Title: Candida albicans RPL14 – Large ribosomal subunit protein eL14 [A0A1D8PFL9]

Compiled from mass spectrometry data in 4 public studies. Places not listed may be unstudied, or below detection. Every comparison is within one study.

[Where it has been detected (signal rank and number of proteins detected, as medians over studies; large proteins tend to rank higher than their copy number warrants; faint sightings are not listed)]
• cultured cells; rank 93 of 3600 (3 studies, 20 to 100)
• bone marrow-derived macrophages (Mus musculus with Candida albicans); rank 250 of 9300 (1 study)

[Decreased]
• Lee medium vs YNB minimal medium, in Candida albicans SC5314 cells: 2.1-fold (n=4)